Title: PP_2827 Alcohol dehydrogenase, zinc-containing in Pseudomonas putida [Q88J22]

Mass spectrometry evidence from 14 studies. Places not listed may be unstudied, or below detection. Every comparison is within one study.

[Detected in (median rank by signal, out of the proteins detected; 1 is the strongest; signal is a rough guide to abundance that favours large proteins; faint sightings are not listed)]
- cultured cells: no. 970 of 2000 (14 studies, middle half 850 to 1200)

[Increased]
- gacA deletion vs parent strain, in engineered Pseudomonas putida KT2440 strain 2162 cells: 1.6× (n=4)
- isoprenol vs no isoprenol, in Pseudomonas putida KT2440 strain HGL0496 cultured in M9 glucose medium: 1.8× (n=3)
- isoprenol vs no isoprenol, in Pseudomonas putida KT2440 strain HGL0500 cultured in M9 glucose medium: 1.7× (n=3)
- 24 h vs 8 h in tubes, in Pseudomonas putida KT2440 engineered strain 2595: 1.5× (n=3)

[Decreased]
- p-coumarate added to D-alanine and L-malate vs D-alanine and L-malate alone, in engineered Pseudomonas putida KT2440 strain grown in M9 minimal medium: 1.6× (n=3)
- CRISPRi PP_0812+PP_0813 vs control strain, in Pseudomonas putida KT2440 CRISPRi strains engineered for isoprenol production: 1.7× (n=3)